# Staphylococcus aureus lipoate--protein ligase (SAUSA300_0930)

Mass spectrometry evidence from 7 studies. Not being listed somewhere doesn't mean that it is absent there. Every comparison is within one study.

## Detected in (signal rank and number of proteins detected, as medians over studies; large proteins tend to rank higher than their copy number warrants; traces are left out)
cultured cells	no. 470 of 1400 (7 studies, 360 to 700)

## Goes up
Staphylococcus aureus USA300 Lac (JE2) cells; 6 µM L15 (5 h) vs DMSO: 2× (n=4)
Staphylococcus aureus JE2 (MRSA) cultures grown on agar; growth on bovine serum vs growth on BHI: 2.2× (n=5)

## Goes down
secreted proteins from Staphylococcus aureus USA300 LAC cultures grown in TSB; 6 h vs 3 h of growth: quantified only in 3 h (n=4)
secreted proteins from Staphylococcus aureus USA300 LAC cultures grown in TSB; 16 h vs 3 h of growth: 2× (n=4)
Staphylococcus aureus JE2 (MRSA) cultures grown on agar; growth in milk vs growth on bovine serum: 2.4× (n=5)